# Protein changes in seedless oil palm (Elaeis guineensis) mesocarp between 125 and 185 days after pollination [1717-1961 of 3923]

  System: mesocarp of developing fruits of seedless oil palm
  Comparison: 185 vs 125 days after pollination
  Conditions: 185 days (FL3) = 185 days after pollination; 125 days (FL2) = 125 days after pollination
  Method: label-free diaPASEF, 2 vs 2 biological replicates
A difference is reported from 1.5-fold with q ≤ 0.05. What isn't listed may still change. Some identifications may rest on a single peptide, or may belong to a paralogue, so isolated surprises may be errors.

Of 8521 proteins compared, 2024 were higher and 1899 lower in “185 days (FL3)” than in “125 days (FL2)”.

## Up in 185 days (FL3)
  ncbi_105057584 (XP_010938535.1 phospholipase A1-Igamma1, chloroplastic) — 2.7-fold, 2/2 agree
  ncbi_105042027 (XP_010917434.1 3-oxoacyl-[acyl-carrier-protein] synthase I, chloroplastic) — 2.7-fold, 2/2 agree
  ncbi_105042135 (XP_010917538.1 ABC transporter I family member 11, chloroplastic isoform X1) — 2.7-fold, 2/2 agree
  ncbi_105046703 (XP_010923669.1 cationic amino acid transporter 1) — 2.7-fold, 2/2 agree
  ncbi_105056409 (XP_010936902.1 outer envelope pore protein 24A, chloroplastic) — 2.7-fold, 2/2 agree
  ncbi_105057251 (XP_029124006.1 vacuolar protein-sorting-associated protein 37 homolog 2 isoform X1) — 2.7-fold, 2/2 agree
  ncbi_105043031 (XP_010918725.1 mitochondrial inner membrane protease subunit 2 isoform X1) — 2.7-fold, 2/2 agree
  ncbi_105034180 (XP_010907534.1 transmembrane protein 256 homolog) — 2.7-fold, 2/2 agree
  ncbi_105038937 (XP_010913170.1 beta-1,2-xylosyltransferase RCN11) — 2.6-fold, 2/2 agree
  ncbi_105060026 (XP_010941897.1 allene oxide synthase 1, chloroplastic) — 2.6-fold, 2/2 agree
  ncbi_105049538 (XP_010927511.1 probable LRR receptor-like serine/threonine-protein kinase At4g36180) — 2.6-fold, 2/2 agree
  ncbi_105043804 (XP_010919821.1 mitochondrial pyruvate carrier 4 isoform X1) — 2.6-fold, 2/2 agree
  ncbi_105058809 (XP_010940159.1 isocitrate dehydrogenase) — 2.6-fold, 2/2 agree
  ncbi_105048191 (XP_019707288.1 protein HEADING DATE 3A isoform X1) — 2.6-fold, 2/2 agree
  ncbi_105039512 (XP_010913984.1 bifunctional aspartokinase/homoserine dehydrogenase 1, chloroplastic) — 2.6-fold, 2/2 agree
  ncbi_105038379 (XP_010912470.1 uncharacterized protein LOC105038379) — 2.6-fold, 2/2 agree
  ncbi_105058999 (XP_010940410.1 uncharacterized protein LOC105058999) — 2.6-fold, 2/2 agree
  ncbi_105039320 (XP_010913737.1 uncharacterized protein LOC105039320) — 2.6-fold, 2/2 agree
  ncbi_105051678 (XP_010930514.1 chloride channel protein CLC-c) — 2.6-fold, 2/2 agree
  ncbi_105036838 (XP_010910867.2 vesicle-associated membrane protein 711) — 2.6-fold, 2/2 agree
  ncbi_105046507 (XP_010923399.1 fatty-acid-binding protein 1) — 2.6-fold, 2/2 agree
  ncbi_105039821 (XP_010914406.1 bifunctional 3-dehydroquinate dehydratase/shikimate dehydrogenase, chloroplastic isoform X1) — 2.6-fold, 2/2 agree
  ncbi_105051395 (XP_010930131.1 protoporphyrinogen oxidase, mitochondrial isoform X1) — 2.6-fold, 2/2 agree
  ncbi_105056786 (XP_010937396.1 uncharacterized protein LOC105056786 isoform X1) — 2.6-fold, 2/2 agree
  ncbi_105039503 (XP_010913975.1 protein-tyrosine-phosphatase IBR5) — 2.6-fold, 2/2 agree
  ncbi_105051594 (XP_010930425.1 ras-related protein RABA2a) — 2.6-fold, 2/2 agree
  ncbi_105040773 (XP_010915763.1 ultraviolet-B receptor UVR8 isoform X1) — 2.6-fold, 2/2 agree
  ncbi_105053157 (XP_010932515.1 annexin D5) — 2.6-fold, 2/2 agree
  ncbi_105034251 (XP_010907624.1 coronatine-insensitive protein homolog 1b) — 2.6-fold, 2/2 agree
  ncbi_105049182 (XP_010927051.1 glutaredoxin-C8) — 2.6-fold, 2/2 agree
  ncbi_105053407 (XP_010932836.1 ADP-ribosylation factor-like protein 5) — 2.6-fold, 2/2 agree
  ncbi_105061551 (XP_010943941.1 expansin-like A2) — 2.6-fold, 2/2 agree
  ncbi_105037042 (XP_029118124.1 AMP deaminase-like) — 2.6-fold, 2/2 agree
  ncbi_105035270 (XP_010909084.1 FAD-linked sulfhydryl oxidase ERV1 isoform X1) — 2.6-fold, 2/2 agree
  ncbi_105046837 (XP_029121194.1 L-ascorbate oxidase homolog) — 2.6-fold, 2/2 agree
  ncbi_105043975 (XP_019705819.1 secretory carrier-associated membrane protein 4) — 2.6-fold, 2/2 agree
  ncbi_105049148 (XP_010927018.1 phospholipase A1-Igamma1, chloroplastic) — 2.6-fold, 2/2 agree
  ncbi_105049325 (XP_010927249.1 uncharacterized protein LOC105049325 isoform X1) — 2.6-fold, 2/2 agree
  ncbi_105045841 (XP_010922565.1 UPF0051 protein in atpA 3'region) — 2.6-fold, 2/2 agree
  ncbi_105059897 (XP_010941698.1 haloacid dehalogenase-like hydrolase domain-containing protein 3) — 2.6-fold, 2/2 agree
  ncbi_105032929 (XP_010905827.1 plastid-lipid-associated protein 6, chloroplastic) — 2.6-fold, 2/2 agree
  ncbi_105034243 (XP_010907613.1 putative DUF21 domain-containing protein At3g13070, chloroplastic) — 2.6-fold, 2/2 agree
  ncbi_105033021 (XP_010905955.2 glutathione hydrolase 1) — 2.6-fold, 2/2 agree
  ncbi_105048755 (XP_010926497.1 LOW QUALITY PROTEIN: protein ASPARTIC PROTEASE IN GUARD CELL 1) — 2.6-fold, 2/2 agree
  ncbi_105058158 (XP_010939295.1 probable LRR receptor-like serine/threonine-protein kinase At2g16250) — 2.6-fold, 2/2 agree
  ncbi_105060680 (XP_029116443.1 surfeit locus protein 1 isoform X1) — 2.6-fold, 2/2 agree
  ncbi_105033410 (XP_010906493.1 4-hydroxy-3-methylbut-2-en-1-yl diphosphate synthase (ferredoxin), chloroplastic) — 2.6-fold, 2/2 agree
  ncbi_105034552 (XP_010908066.1 fatty acid amide hydrolase isoform X1) — 2.6-fold, 2/2 agree
  ncbi_105061510 (XP_010943875.1 protein TRIGALACTOSYLDIACYLGLYCEROL 4, chloroplastic isoform X1) — 2.6-fold, 2/2 agree
  ncbi_105052453 (XP_010931570.1 probable glycerol-3-phosphate dehydrogenase) — 2.6-fold, 2/2 agree
  ncbi_114912642 (XP_029119354.1 probable glucan 1,3-beta-glucosidase A) — 2.6-fold, 2/2 agree
  ncbi_105038539 (XP_010912681.1 uncharacterized protein LOC105038539) — 2.6-fold, 2/2 agree
  ncbi_105058157 (XP_010939294.1 AP-3 complex subunit sigma) — 2.6-fold, 2/2 agree
  ncbi_105040638 (XP_010915560.1 uncharacterized protein LOC105040638) — 2.6-fold, 2/2 agree
  ncbi_105033388 (XP_010906451.1 endoglucanase 1) — 2.6-fold, 2/2 agree
  ncbi_105058079 (XP_010939171.1 LOW QUALITY PROTEIN: probable inactive purple acid phosphatase 2) — 2.6-fold, 2/2 agree
  ncbi_105050999 (XP_010929546.1 acetyl-coenzyme A synthetase, chloroplastic/glyoxysomal isoform X1) — 2.6-fold, 2/2 agree
  ncbi_105042136 (XP_010917577.1 protein YIPF1 homolog) — 2.6-fold, 2/2 agree
  ncbi_105048877 (XP_010926655.1 pirin-like protein) — 2.6-fold, 2/2 agree
  ncbi_105035653 (XP_010909580.1 heavy metal-associated isoprenylated plant protein 39) — 2.6-fold, 2/2 agree
  ncbi_105044570 (XP_010920803.1 importin-11 isoform X1) — 2.6-fold, 2/2 agree
  ncbi_105045978 (XP_010922741.1 probable chalcone--flavonone isomerase 3) — 2.6-fold, 2/2 agree
  ncbi_105034793 (XP_029117556.1 L-ascorbate oxidase homolog) — 2.6-fold, 2/2 agree
  ncbi_105045330 (XP_010921872.1 eukaryotic peptide chain release factor subunit 1-3) — 2.5-fold, 2/2 agree
  ncbi_105054664 (XP_010934538.1 ubiquitin-conjugating enzyme E2 variant 1C) — 2.5-fold, 2/2 agree
  ncbi_105051571 (XP_010930382.1 protein TRIGALACTOSYLDIACYLGLYCEROL 5, chloroplastic) — 2.5-fold, 2/2 agree
  ncbi_105043377 (XP_019705619.1 SPX domain-containing membrane protein OsI_17046) — 2.5-fold, 2/2 agree
  ncbi_105048283 (XP_010925848.1 rhomboid-like protein 11, chloroplastic isoform X1) — 2.5-fold, 2/2 agree
  ncbi_105042097 (XP_010917497.1 phosphoglucomutase, cytoplasmic 2) — 2.5-fold, 2/2 agree
  ncbi_105057104 (XP_010937863.1 glutamate--cysteine ligase A, chloroplastic) — 2.5-fold, 2/2 agree
  ncbi_105053934 (XP_010933581.1 peptide methionine sulfoxide reductase A4, chloroplastic) — 2.5-fold, 2/2 agree
  ncbi_105056618 (XP_010937178.1 O-fucosyltransferase 31) — 2.5-fold, 2/2 agree
  ncbi_105053624 (XP_010933173.1 uncharacterized protein LOC105053624) — 2.5-fold, 2/2 agree
  ncbi_105053002 (XP_010932300.1 nucleoside diphosphate kinase 2, chloroplastic isoform X1) — 2.5-fold, 2/2 agree
  ncbi_105056267 (XP_010936705.1 phosphatidylinositol 3-kinase, root isoform isoform X1) — 2.5-fold, 2/2 agree
  ncbi_105032151 (XP_010904820.1 probable glutathione S-transferase GSTF1) — 2.5-fold, 2/2 agree
  ncbi_105052553 (XP_010931694.1 AP-1 complex subunit sigma-1) — 2.5-fold, 2/2 agree
  ncbi_105060812 (XP_010942946.1 subtilisin-like protease SBT1.2) — 2.5-fold, 2/2 agree
  ncbi_105045846 (XP_010922570.1 flavanone 3-dioxygenase 2) — 2.5-fold, 2/2 agree
  ncbi_105045419 (XP_010921993.1 uncharacterized protein LOC105045419 isoform X1) — 2.5-fold, 2/2 agree
  ncbi_105040470 (XP_010915312.1 probable protein phosphatase 2C 12) — 2.5-fold, 2/2 agree
  ncbi_105048919 (XP_010926709.1 endoplasmic reticulum metallopeptidase 1) — 2.5-fold, 2/2 agree
  ncbi_105044366 (XP_029120219.1 pumilio homolog 1 isoform X1) — 2.5-fold, 2/2 agree
  ncbi_105032307 (XP_010905019.1 heat shock 70 kDa protein) — 2.5-fold, 2/2 agree
  ncbi_105047600 (XP_010924896.1 protein transport protein Sec24-like At3g07100) — 2.5-fold, 2/2 agree
  ncbi_105045055 (XP_019706318.1 LOW QUALITY PROTEIN: calmodulin-binding transcription activator CBT-like) — 2.5-fold, 2/2 agree
  ncbi_105045240 (XP_019706389.1 DNA polymerase zeta catalytic subunit isoform X1) — 2.5-fold, 2/2 agree
  ncbi_105053978 (XP_010933636.1 60S ribosomal protein L15-1) — 2.5-fold, 2/2 agree
  ncbi_105033514 (XP_010906670.1 aspartyl protease family protein At5g10770) — 2.5-fold, 2/2 agree
  ncbi_105054909 (XP_010934852.1 methionine adenosyltransferase 2 subunit beta isoform X1) — 2.5-fold, 2/2 agree
  ncbi_105043515 (XP_010919392.1 protein CHAPERONE-LIKE PROTEIN OF POR1, chloroplastic) — 2.5-fold, 2/2 agree
  ncbi_105047757 (XP_010925125.1 molybdate transporter 2) — 2.5-fold, 2/2 agree
  ncbi_105052521 (XP_010931655.1 serine/arginine-rich splicing factor SR30 isoform X1) — 2.5-fold, 2/2 agree
  ncbi_105052943 (XP_010932230.1 plasma membrane ATPase 4) — 2.5-fold, 2/2 agree
  ncbi_105032857 (XP_010905739.1 BI1-like protein) — 2.5-fold, 2/2 agree
  ncbi_105058937 (XP_010940324.1 delta(24)-sterol reductase) — 2.5-fold, 2/2 agree
  ncbi_105036327 (XP_010910401.1 uncharacterized protein LOC105036327) — 2.5-fold, 2/2 agree
  ncbi_105043691 (XP_010919653.1 expansin-B5) — 2.5-fold, 2/2 agree
  ncbi_105049876 (XP_010927959.1 nucleoid-associated protein At2g24020, chloroplastic) — 2.5-fold, 2/2 agree
  ncbi_105038783 (XP_010912986.1 protein NBR1 homolog) — 2.5-fold, 2/2 agree
  ncbi_105048483 (XP_019707143.1 translocase of chloroplast 34, chloroplastic isoform X2) — 2.5-fold, 2/2 agree
  ncbi_105056391 (XP_010936872.1 UV-B-induced protein At3g17800, chloroplastic) — 2.5-fold, 2/2 agree
  ncbi_105047886 (XP_029121249.1 uncharacterized protein LOC105047886 isoform X1) — 2.5-fold, 2/2 agree
  ncbi_105035265 (XP_010909080.1 cytochrome P450 71A1) — 2.5-fold, 2/2 agree
  ncbi_105061136 (XP_010943403.1 glycerol-3-phosphate dehydrogenase SDP6, mitochondrial) — 2.5-fold, 2/2 agree
  ncbi_105057669 (XP_010938649.1 hexokinase-3) — 2.5-fold, 2/2 agree
  ncbi_105039650 (XP_010914167.1 U4/U6 small nuclear ribonucleoprotein Prp31 homolog) — 2.5-fold, 2/2 agree
  ncbi_105056570 (XP_010937106.1 3-oxoacyl-[acyl-carrier-protein] synthase III, chloroplastic) — 2.5-fold, 2/2 agree
  ncbi_105051880 (XP_010930828.1 alpha-(1,4)-fucosyltransferase) — 2.5-fold, 2/2 agree
  ncbi_105041350 (XP_010916592.1 alpha carbonic anhydrase 7) — 2.5-fold, 2/2 agree
  ncbi_105051687 (XP_010930541.1 uncharacterized protein LOC105051687) — 2.5-fold, 2/2 agree
  ncbi_105059450 (XP_010941046.1 transketolase, chloroplastic) — 2.5-fold, 2/2 agree
  ncbi_105046115 (XP_010922923.1 ADP-ribosylation factor 2 isoform X1) — 2.4-fold, 2/2 agree
  ncbi_105057839 (XP_010938847.1 probable cytochrome P450 313a4 isoform X1) — 2.4-fold, 2/2 agree
  ncbi_105039849 (XP_010914455.1 serine/arginine-rich splicing factor SR30 isoform X1) — 2.4-fold, 2/2 agree
  ncbi_105048622 (XP_029121480.1 copper-transporting ATPase PAA1, chloroplastic isoform X1) — 2.4-fold, 2/2 agree
  ncbi_105037268 (XP_010911257.2 uncharacterized protein LOC105037268) — 2.4-fold, 2/2 agree
  ncbi_105045931 (XP_010922676.1 regulatory-associated protein of TOR 1 isoform X1) — 2.4-fold, 2/2 agree
  ncbi_105055644 (XP_010935851.1 short-chain dehydrogenase TIC 32, chloroplastic isoform X1) — 2.4-fold, 2/2 agree
  ncbi_105039819 (XP_010914405.1 bifunctional 3-dehydroquinate dehydratase/shikimate dehydrogenase, chloroplastic) — 2.4-fold, 2/2 agree
  ncbi_105045006 (XP_010921453.2 ATP-citrate synthase beta chain protein 1) — 2.4-fold, 2/2 agree
  ncbi_105033756 (XP_010906968.1 uncharacterized protein LOC105033756 isoform X1) — 2.4-fold, 2/2 agree

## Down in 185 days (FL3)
  ncbi_105058122 (XP_010939222.1 cytosolic sulfotransferase 12) — 2.4-fold, 2/2 agree
  ncbi_105058866 (XP_010940226.1 LOW QUALITY PROTEIN: serine/threonine protein phosphatase 2A 57 kDa regulatory subunit B' beta isoform-like) — 2.4-fold, 2/2 agree
  ncbi_105050618 (XP_010929006.1 KH domain-containing protein At5g56140) — 2.4-fold, 2/2 agree
  ncbi_105060075 (XP_019711280.1 pathogenesis-related protein PRB1-3) — 2.4-fold, 2/2 agree
  ncbi_105047775 (XP_010925150.1 uncharacterized protein LOC105047775 isoform X1) — 2.4-fold, 2/2 agree
  ncbi_105049742 (XP_010927790.2 G-type lectin S-receptor-like serine/threonine-protein kinase At2g19130, partial) — 2.4-fold, 2/2 agree
  ncbi_105038868 (XP_029118499.1 uncharacterized protein LOC105038868) — 2.4-fold, 2/2 agree
  ncbi_105049549 (XP_010927528.1 chaperone protein ClpB3, mitochondrial) — 2.4-fold, 2/2 agree
  ncbi_105051566 (XP_010930371.1 uncharacterized protein LOC105051566) — 2.4-fold, 2/2 agree
  ncbi_105034841 (XP_010908450.1 salicylic acid-binding protein 2 isoform X1) — 2.4-fold, 2/2 agree
  ncbi_105036202 (XP_010910270.1 plant UBX domain-containing protein 2-like) — 2.4-fold, 2/2 agree
  ncbi_105047565 (XP_010924844.1 double-stranded RNA-binding protein 1 isoform X1) — 2.4-fold, 2/2 agree
  ncbi_105044354 (XP_010920514.1 serine/arginine repetitive matrix protein 1) — 2.4-fold, 2/2 agree
  ncbi_105043219 (XP_010918989.2 UTP:RNA uridylyltransferase 1) — 2.4-fold, 2/2 agree
  ncbi_105038211 (XP_010912239.1 fructose-bisphosphate aldolase 1, cytoplasmic) — 2.4-fold, 2/2 agree
  ncbi_105049272 (XP_010927173.1 60S ribosomal protein L12) — 2.4-fold, 2/2 agree
  ncbi_105050431 (XP_010928748.1 glucan endo-1,3-beta-glucosidase 6) — 2.4-fold, 2/2 agree
  ncbi_105042379 (XP_019704510.1 binding partner of ACD11 1 isoform X1) — 2.4-fold, 2/2 agree
  ncbi_105042904 (XP_029119755.1 LOW QUALITY PROTEIN: UDP-N-acetylmuramoyl-L-alanyl-D-glutamate--2,6-diaminopimelate ligase MurE homolog, chloroplastic) — 2.4-fold, 2/2 agree
  ncbi_105060815 (XP_010942948.1 multiple organellar RNA editing factor 2, chloroplastic isoform X1) — 2.4-fold, 2/2 agree
  ncbi_105032928 (XP_019705615.1 protein RETICULATA-RELATED 1, chloroplastic) — 2.4-fold, 2/2 agree
  ncbi_105055148 (XP_010935188.1 serine/arginine-rich splicing factor SR45a isoform X1) — 2.4-fold, 2/2 agree
  ncbi_105050528 (XP_010928894.1 aspartyl protease family protein At5g10770) — 2.4-fold, 2/2 agree
  ncbi_105039594 (XP_010914094.1 eukaryotic translation initiation factor 3 subunit G) — 2.4-fold, 2/2 agree
  ncbi_105057467 (XP_010938384.1 60S ribosomal protein L22-2) — 2.4-fold, 2/2 agree
  ncbi_105034948 (XP_029117612.1 acidic leucine-rich nuclear phosphoprotein 32-related protein 1-like) — 2.4-fold, 2/2 agree
  ncbi_105033674 (XP_010906869.1 probable WRKY transcription factor 4) — 2.4-fold, 2/2 agree
  ncbi_105042831 (XP_010918473.1 ABC transporter G family member 11) — 2.4-fold, 2/2 agree
  ncbi_105053194 (XP_010932578.1 uncharacterized protein LOC105053194) — 2.4-fold, 2/2 agree
  ncbi_105051719 (XP_029122496.1 serine/arginine-rich splicing factor SR45) — 2.4-fold, 2/2 agree
  ncbi_105043208 (XP_010918969.2 D-ribulose kinase isoform X1) — 2.4-fold, 2/2 agree
  ncbi_105033312 (XP_010906353.3 LOW QUALITY PROTEIN: isoflavone reductase-like protein) — 2.4-fold, 2/2 agree
  ncbi_105051321 (XP_010929993.1 zinc finger CCCH domain-containing protein 65 isoform X1) — 2.4-fold, 2/2 agree
  ncbi_105035955 (XP_010909977.1 DNA-directed RNA polymerases I and III subunit RPAC2) — 2.4-fold, 2/2 agree
  ncbi_105056053 (XP_010936414.1 SNF1-related protein kinase regulatory subunit beta-2 isoform X1) — 2.4-fold, 2/2 agree
  ncbi_105036417 (XP_010910483.2 general transcription factor IIE subunit 1) — 2.4-fold, 2/2 agree
  ncbi_105057679 (XP_010938666.1 S-formylglutathione hydrolase) — 2.4-fold, 2/2 agree
  ncbi_105057088 (XP_029123950.1 phosphoinositide phospholipase C 2) — 2.4-fold, 2/2 agree
  ncbi_105046906 (XP_010923958.1 early nodulin-like protein 3) — 2.4-fold, 2/2 agree
  ncbi_105046839 (XP_010923875.1 glucan endo-1,3-beta-glucosidase 1) — 2.4-fold, 2/2 agree
  ncbi_105042377 (XP_010917855.1 inactive protein RESTRICTED TEV MOVEMENT 2) — 2.4-fold, 2/2 agree
  ncbi_105032180 (XP_010904861.1 vesicle-associated protein 4-2) — 2.4-fold, 2/2 agree
  ncbi_105057785 (XP_010938781.1 amidase 1 isoform X1) — 2.4-fold, 2/2 agree
  ncbi_105039799 (XP_010914377.1 NADH dehydrogenase [ubiquinone] 1 alpha subcomplex subunit 8-B) — 2.4-fold, 2/2 agree
  ncbi_105052912 (XP_010932202.1 uncharacterized protein At4g06744) — 2.4-fold, 2/2 agree
  ncbi_105055984 (XP_010936337.1 40S ribosomal protein S15) — 2.4-fold, 2/2 agree
  ncbi_105042586 (XP_010918174.1 coiled-coil domain-containing protein 124 isoform X1) — 2.4-fold, 2/2 agree
  ncbi_105053352 (XP_010932757.1 uncharacterized protein LOC105053352) — 2.4-fold, 2/2 agree
  ncbi_105050503 (XP_010928854.1 60S ribosomal protein L31) — 2.4-fold, 2/2 agree
  ncbi_105058138 (XP_010939255.1 uncharacterized protein LOC105058138 isoform X1) — 2.3-fold, 2/2 agree
  ncbi_105034438 (XP_010907911.1 DNA ligase 1) — 2.3-fold, 2/2 agree
  ncbi_105041649 (XP_019704640.1 uncharacterized protein LOC105041649) — 2.3-fold, 2/2 agree
  ncbi_105048592 (XP_010926240.1 UBP1-associated protein 2B isoform X1) — 2.3-fold, 2/2 agree
  ncbi_105043250 (XP_010919026.1 peroxidase 5) — 2.3-fold, 2/2 agree
  ncbi_105036092 (XP_010910133.1 putative cis-zeatin O-glucosyltransferase) — 2.3-fold, 2/2 agree
  ncbi_105046746 (XP_010923740.1 uncharacterized protein LOC105046746) — 2.3-fold, 2/2 agree
  ncbi_105048654 (XP_010926348.1 uncharacterized protein LOC105048654 isoform X1) — 2.3-fold, 2/2 agree
  ncbi_105033017 (XP_010905945.1 UBP1-associated protein 2B) — 2.3-fold, 2/2 agree
  ncbi_105033209 (XP_010906206.1 protein DEK isoform X1) — 2.3-fold, 2/2 agree
  ncbi_105040945 (XP_010916008.1 uncharacterized protein At4g28440) — 2.3-fold, 2/2 agree
  ncbi_105050525 (XP_010928887.1 65-kDa microtubule-associated protein 1) — 2.3-fold, 2/2 agree
  ncbi_105048476 (XP_010926083.1 G-type lectin S-receptor-like serine/threonine-protein kinase At1g34300) — 2.3-fold, 2/2 agree
  ncbi_105049707 (XP_010927749.1 G-type lectin S-receptor-like serine/threonine-protein kinase At2g19130) — 2.3-fold, 2/2 agree
  ncbi_105055051 (XP_010935053.1 triosephosphate isomerase, chloroplastic) — 2.3-fold, 2/2 agree
  ncbi_105042390 (XP_010917869.1 uncharacterized protein LOC105042390 isoform X1) — 2.3-fold, 2/2 agree
  ncbi_105038640 (XP_010912810.1 extracellular ribonuclease LE) — 2.3-fold, 2/2 agree
  ncbi_105046391 (XP_010923265.1 zingipain-2) — 2.3-fold, 2/2 agree
  ncbi_105039239 (XP_010913619.1 RNA-binding protein with multiple splicing 2) — 2.3-fold, 2/2 agree
  ncbi_105058432 (XP_010939670.1 protein EXORDIUM-like 1) — 2.3-fold, 2/2 agree
  ncbi_105059379 (XP_010940959.1 heterogeneous nuclear ribonucleoprotein Q) — 2.3-fold, 2/2 agree
  ncbi_105036863 (XP_010910889.1 uncharacterized protein LOC105036863, partial) — 2.3-fold, 2/2 agree
  ncbi_105045808 (XP_010922509.1 nuclear transcription factor Y subunit B isoform X1) — 2.3-fold, 2/2 agree
  ncbi_109506533 (XP_019710001.1 probable nucleoredoxin 1-2) — 2.3-fold, 2/2 agree
  ncbi_105032596 (XP_010905378.1 mitochondrial import inner membrane translocase subunit TIM10) — 2.3-fold, 2/2 agree
  ncbi_105057634 (XP_010938598.1 flowering time control protein FY) — 2.3-fold, 2/2 agree
  ncbi_105054572 (XP_010934408.1 probable inactive purple acid phosphatase 29) — 2.3-fold, 2/2 agree
  ncbi_105056149 (XP_029123692.1 alpha-L-fucosidase 2 isoform X2) — 2.3-fold, 2/2 agree
  ncbi_105058574 (XP_010939839.1 glucan endo-1,3-beta-glucosidase 5) — 2.3-fold, 2/2 agree
  ncbi_105035690 (XP_010909639.1 serine/arginine-rich splicing factor RS2Z32 isoform X1) — 2.3-fold, 2/2 agree
  ncbi_105059774 (XP_010941506.1 stress-response A/B barrel domain-containing protein HS1) — 2.3-fold, 2/2 agree
  ncbi_105060739 (XP_010942855.1 uncharacterized protein LOC105060739 isoform X1) — 2.3-fold, 2/2 agree
  ncbi_105056055 (XP_010936418.1 titin) — 2.3-fold, 2/2 agree
  ncbi_105042420 (XP_010917920.1 replication factor C subunit 1 isoform X1) — 2.3-fold, 2/2 agree
  ncbi_105058086 (XP_010939180.1 glycine-rich RNA-binding protein blt801) — 2.3-fold, 2/2 agree
  ncbi_105056089 (XP_010936467.1 putative G3BP-like protein) — 2.3-fold, 2/2 agree
  ncbi_105036232 (XP_010910299.1 60S ribosomal protein L27a-3) — 2.3-fold, 2/2 agree
  ncbi_105054566 (XP_010934404.1 putative UDP-rhamnose:rhamnosyltransferase 1) — 2.3-fold, 2/2 agree
  ncbi_105038660 (XP_010912836.1 uncharacterized protein LOC105038660 isoform X1) — 2.3-fold, 2/2 agree
  ncbi_105058445 (XP_010939689.1 40S ribosomal protein S6) — 2.3-fold, 2/2 agree
  ncbi_105061553 (XP_010943943.1 4-coumarate--CoA ligase-like 4) — 2.3-fold, 2/2 agree
  ncbi_105052178 (XP_010931214.1 ultraviolet-B receptor UVR8 isoform X1) — 2.3-fold, 2/2 agree
  ncbi_105042282 (XP_010917720.1 YTH domain-containing protein ECT4 isoform X1) — 2.3-fold, 2/2 agree
  ncbi_105057084 (XP_010937841.1 protein transport protein Sec61 subunit beta-like) — 2.3-fold, 2/2 agree
  ncbi_109505430 (XP_019703495.1 60S ribosomal protein L38) — 2.3-fold, 2/2 agree
  ncbi_105040106 (XP_029118850.1 probable polygalacturonase isoform X1) — 2.3-fold, 2/2 agree
  ncbi_105059026 (XP_010940461.1 DEAD-box ATP-dependent RNA helicase 8) — 2.3-fold, 2/2 agree
  ncbi_105034443 (XP_029117467.1 serine carboxypeptidase 1) — 2.3-fold, 2/2 agree
  ncbi_105047662 (XP_010924996.1 ATP-dependent zinc metalloprotease FTSH 5, mitochondrial isoform X1) — 2.3-fold, 2/2 agree
  ncbi_105036247 (XP_010910310.1 YTH domain-containing protein ECT4 isoform X1) — 2.3-fold, 2/2 agree
  ncbi_105035810 (XP_010909810.1 uncharacterized protein LOC105035810 isoform X1) — 2.3-fold, 2/2 agree
  ncbi_105037730 (XP_010911662.2 peroxidase 5-like) — 2.3-fold, 2/2 agree
  ncbi_105036712 (XP_010910757.1 UPF0496 protein 1-like) — 2.3-fold, 2/2 agree
  ncbi_105048760 (XP_010926505.1 leucine-rich repeat extensin-like protein 5) — 2.3-fold, 2/2 agree
  ncbi_105045320 (XP_010921860.1 nascent polypeptide-associated complex subunit alpha-like protein 1) — 2.3-fold, 2/2 agree
  ncbi_105040848 (XP_010915873.1 chaperone protein ClpB1) — 2.3-fold, 2/2 agree
  ncbi_105048908 (XP_010926697.1 serine carboxypeptidase-like 50) — 2.3-fold, 2/2 agree
  ncbi_105058713 (XP_010940035.1 uncharacterized protein LOC105058713) — 2.3-fold, 2/2 agree
  ncbi_105050462 (XP_010928789.1 RNA-binding protein 24-B) — 2.3-fold, 2/2 agree
  ncbi_105054864 (XP_010934791.1 uncharacterized protein LOC105054864) — 2.3-fold, 2/2 agree
  ncbi_105044383 (XP_010920552.1 uncharacterized protein At5g02240) — 2.3-fold, 2/2 agree
  ncbi_105054403 (XP_010934193.1 ER membrane protein complex subunit 8/9 homolog) — 2.3-fold, 2/2 agree
  ncbi_114912592 (XP_019711265.1 protein DMR6-LIKE OXYGENASE 2-like) — 2.3-fold, 2/2 agree
  ncbi_105033829 (XP_029117241.1 THO complex subunit 4A isoform X1) — 2.3-fold, 2/2 agree
  ncbi_105047939 (XP_010925392.1 protein CLP1 homolog) — 2.3-fold, 2/2 agree
  ncbi_105047891 (XP_010925314.1 46 kDa FK506-binding nuclear protein isoform X1) — 2.3-fold, 2/2 agree
  ncbi_105058975 (XP_010940373.1 E3 ubiquitin-protein ligase RING1-like) — 2.3-fold, 2/2 agree
  ncbi_105053689 (XP_010933246.1 SEC12-like protein 1 isoform X1) — 2.3-fold, 2/2 agree
  ncbi_105047682 (XP_010925022.1 heterogeneous nuclear ribonucleoprotein Q isoform X1) — 2.3-fold, 2/2 agree
  ncbi_105041011 (XP_010916095.1 peptide methionine sulfoxide reductase B1, chloroplastic isoform X1) — 2.3-fold, 2/2 agree
  ncbi_105044675 (XP_010920958.1 50S ribosomal protein L10, chloroplastic) — 2.3-fold, 2/2 agree
  ncbi_105054982 (XP_010934966.1 uncharacterized protein LOC105054982 isoform X1) — 2.3-fold, 2/2 agree
  ncbi_105035631 (XP_010909545.1 uncharacterized protein LOC105035631 isoform X1) — 2.3-fold, 2/2 agree
  ncbi_105043104 (XP_010918827.1 rubisco accumulation factor 1, chloroplastic) — 2.2-fold, 2/2 agree